CHLRE_10g462950v5 (Uncharacterized protein), Chlamydomonas reinhardtii

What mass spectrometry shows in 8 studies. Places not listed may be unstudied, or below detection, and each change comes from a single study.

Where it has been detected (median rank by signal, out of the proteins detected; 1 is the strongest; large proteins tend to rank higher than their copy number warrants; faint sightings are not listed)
* cultured cells	rank 1300 of 4000 (6 studies, 570 to 1900)

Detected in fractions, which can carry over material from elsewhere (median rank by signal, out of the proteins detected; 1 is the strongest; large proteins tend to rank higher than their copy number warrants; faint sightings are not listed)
* culture medium	rank 120 of 450 (1 study)

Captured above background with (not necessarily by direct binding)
* anti-HA pull-downs of plastid ribosomes (uL5c-HA) from Chlamydomonas reinhardtii CC-1690 cells vs anti-HA pull-downs from Chlamydomonas reinhardtii CC-1690 cells without HA-tagged protein | uL5c-HA pull-down vs untagged control, both after 15 min at 40 °C | 6.3× (n=3)
* anti-HA pull-downs of plastid ribosomes (uL5c-HA) from Chlamydomonas reinhardtii CC-1690 cells vs anti-HA pull-downs from Chlamydomonas reinhardtii CC-1690 cells without HA-tagged protein | uL5c-HA pull-down vs untagged control, both after 180 min at 40 °C | 20× (n=3)